# mecp2 (Methyl-CpG-binding protein 2) in Danio rerio

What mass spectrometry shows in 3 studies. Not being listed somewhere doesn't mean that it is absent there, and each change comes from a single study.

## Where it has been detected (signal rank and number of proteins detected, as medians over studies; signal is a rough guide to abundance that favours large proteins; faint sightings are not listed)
ventricle  rank 2000 of 5000 (1 study)
atrium  rank 2000 of 5300 (1 study)
sperm  rank 3200 of 4700 (1 study)

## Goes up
zebrafish PAC2 embryonic cell line cultured cells; day 28 (late stationary phase) vs day 4 (early exponential phase): 5-fold (n=3)
zebrafish PAC2 embryonic cell line cultured cells; day 18 (early stationary phase) vs day 7 (mid-exponential phase): 3.3-fold (n=3)